## Bacillus subtilis htrA Serine protease Do-like HtrA

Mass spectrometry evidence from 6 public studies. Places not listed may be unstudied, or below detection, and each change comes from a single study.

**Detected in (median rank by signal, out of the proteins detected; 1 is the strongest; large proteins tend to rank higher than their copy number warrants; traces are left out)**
pellicle biofilm [#830 of 2500 (1 study)]
cultured cells [#1100 of 1700 (5 studies, 900 to 1200)]

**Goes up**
Bacillus subtilis PY79 wild-type cells | 3% ethanol (60 min) vs untreated | 2.2-fold (n=3)
Bacillus subtilis PY79 cells with clean deletion of rsbRA-rsbS and all other stressosome components | 3% ethanol (60 min) vs untreated, in stressosome deletion strain | 1.9-fold (n=3)
Bacillus subtilis PY79 cells with stop codons in rsbRA and rsbS and deletion of other stressosome components | 3% ethanol (60 min) vs untreated, in rsbRA/rsbS stop-codon strain | 2.3-fold (n=3)
Bacillus subtilis cultures grown in LB medium at 37 °C | 15 min at 54 °C vs before heat shock, wild type | 2.5-fold (n=3)
Bacillus subtilis cultures grown in LB medium at 37 °C | 30 min at 54 °C vs before heat shock, wild type | 3.4-fold (n=3)
Bacillus subtilis cultures grown in LB medium at 37 °C | 60 min at 54 °C vs before heat shock, wild type | 3-fold (n=3)
Bacillus subtilis cultures grown in LB medium at 37 °C | 30 min at 54 °C vs before heat shock, ymcA deletion | 2.6-fold (n=3)
Bacillus subtilis cultures grown in LB medium at 37 °C | 60 min at 54 °C vs before heat shock, ymcA deletion | 2.7-fold (n=3)
pellicle biofilm of Bacillus subtilis NCIB 3610 | 20 h vs 8 h of biofilm growth | 1.6-fold (n=3)